# CG10727 – Uncharacterized protein, isoform A in Drosophila melanogaster

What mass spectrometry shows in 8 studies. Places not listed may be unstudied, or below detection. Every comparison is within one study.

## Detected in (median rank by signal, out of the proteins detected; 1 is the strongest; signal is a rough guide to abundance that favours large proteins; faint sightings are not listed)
head [no. 700 of 5100 (2 studies, 210 to 1200)]
larva [no. 1000 of 5100 (2 studies, 980 to 1000)]
prepupa [no. 2000 of 6900 (1 study)]
testis [no. 2700 of 5700 (1 study)]

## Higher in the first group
P. entomophila infection (6 h) vs uninfected [dissected guts of adult male Drosophila melanogaster]: 2.3-fold (n=5)
P. entomophila infection (16 h) vs uninfected [dissected guts of adult male Drosophila melanogaster]: 2.5-fold (n=5)
P. entomophila infection (16 h) vs uninfected [dissected guts of adult female Drosophila melanogaster]: 1.6-fold (n=5)
salm knockdown vs wild type [indirect flight muscles of adult Drosophila melanogaster]: 2.9-fold (n=2)
heterozygous atg2 mutation vs mtDNA mutator alone [whole third instar Drosophila melanogaster larvae]: 1.7-fold (n=4)

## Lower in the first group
Lsp2 knockdown vs control [Drosophila melanogaster prepupae]: 1.6-fold (n=6)

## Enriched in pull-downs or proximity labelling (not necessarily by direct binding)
anti-BRP immunoprecipitation vs IgG control [immunoprecipitates from synaptosome preparations of adult Drosophila melanogaster heads]: 11-fold (n=4)

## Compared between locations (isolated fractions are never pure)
jump muscle vs flight muscle [Drosophila melanogaster]: 4.2-fold higher (n=2)